**Mus musculus Haus2 HAUS augmin-like complex subunit 2**

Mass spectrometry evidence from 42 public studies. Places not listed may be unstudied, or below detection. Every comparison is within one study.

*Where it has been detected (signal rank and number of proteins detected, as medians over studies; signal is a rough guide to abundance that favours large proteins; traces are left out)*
* mini-oocytes  #2300 of 6000 (1 study)
* kidney glomerulus  #3200 of 8800 (1 study)
* Hepa 1-6 cells  #3100 of 7800 (1 study)
* full-grown oocytes  #2600 of 4200 (1 study)
* embryonic stem cells  #3600 of 7200 (6 studies, 1400 to 4100)
* bone marrow-derived macrophages  #3400 of 6100 (1 study)
* B16-F10 cells  #3900 of 7400 (1 study)
* CD4+ T cells  #3700 of 6100 (3 studies, 3600 to 4300)
* Th2 cells  #4100 of 7200 (1 study)
* CD8+ T cells  #4500 of 7500 (2 studies, 4400 to 4700)
* spermatocytes  #4300 of 7000 (1 study)
* embryonic fibroblasts  #4600 of 7700 (4 studies, 4300 to 5100)
* bone marrow inflammatory monocytes  #4300 of 6700 (1 study)
* blood progenitor cells  #4900 of 8300 (1 study)
* ML-1 cells  #4500 of 7000 (1 study)
* BV-2 cells  #4800 of 8100 (1 study)
* T cells  #4700 of 7400 (1 study)
* embryo head  #4700 of 7400 (1 study)
* pluripotent stem cells  #4600 of 7000 (1 study)
* B cells  #4800 of 7500 (1 study)
* spinal cord stem cell cultures  #4900 of 7700 (1 study)
* NIH-3T3 cells  #4700 of 6800 (1 study)
* MIN6 cells  #5300 of 8300 (1 study)
* anterior presomitic mesoderm  #5100 of 7500 (1 study)

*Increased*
* B cells purified from lymph nodes of adult C57BL/6 mice | anti-CD40 + IL-4 (40 h) vs naive | 1.8x (n=3)
* B cells purified from lymph nodes of adult C57BL/6 mice | anti-IgM + anti-CD40 (40 h) vs naive | 2.9x (n=3)
* B cells purified from lymph nodes of adult C57BL/6 mice | anti-IgM + anti-CD40 + IL-4 (40 h) vs naive | 2.6x (n=3)
* B cells purified from lymph nodes of adult C57BL/6 mice | anti-IgM + IL-4 (40 h) vs naive | 3x (n=3)
* immortalized mouse embryonic fibroblasts | Clpp knockout vs control, both with non-targeting siRNA | quantified only in CLPP KO (n=3)
* whole lung of C57BL/6 mice | old (24 months) vs young (3 months) | quantified only in old (n=4)
* oocyte-like cells (mini-oocytes) induced in culture from mouse embryonic stem cells vs fully grown oocytes collected from ovaries of mice | 4F mini-oocytes (day 21) vs in vivo fully grown oocytes | 2x (n=3)
* oocyte-like cells (mini-oocytes) induced in culture from mouse embryonic stem cells vs fully grown oocytes collected from ovaries of mice | 8F mini-oocytes (day 21) vs in vivo fully grown oocytes | 1.7x (n=3)

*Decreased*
* immortalized mouse embryonic fibroblasts | Lonp1 siRNA knockdown vs non-targeting siRNA, both in Clpp knockout cells | quantified only in CLPP KO (n=3)
* mouse EPP2 pancreatic cancer cells with doxycycline-induced Cas9 | Elp3 knockout vs control, both DMSO | 1.8x (n=5)
* mouse EPP2 pancreatic cancer cells with doxycycline-induced Cas9 | Ctu1 knockout vs control, both with 50 nM rapamycin | 2.1x (n=5)
* mouse EPP2 pancreatic cancer cells with doxycycline-induced Cas9 | Elp3 knockout vs control, both with 50 nM rapamycin | 2x (n=5)
* mouse EPP2 pancreatic cancer cells with doxycycline-induced Cas9 | 50 nM rapamycin (40 h) vs DMSO in Ctu1 knockout cells | 1.6x (n=5)
* mouse embryonic stem cell-derived gastruloids | 96 h vs 0 h | 2.1x (n=3)
* mouse oocytes and preimplantation embryos | late 1-cell embryo vs MII oocyte | quantified only in MII oocyte (n=3)
* subcutaneous white adipose tissue of male C57BL/6J mice | cold (5 °C) vs thermoneutral (30 °C), 3 weeks | 3.8x (n=5)
* testes of postnatal day 14 mice | Stra8-Cre Rnu11 (U11 snRNA) knockout vs control | 1.6x (n=3)

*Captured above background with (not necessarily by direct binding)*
* streptavidin pull-downs from mouse embryonic stem cells expressing a p300 proximity-labelling fusion | biotin-labelled p300 proximity pull-down vs no-biotin control | quantified only in Plus biotin (n=6)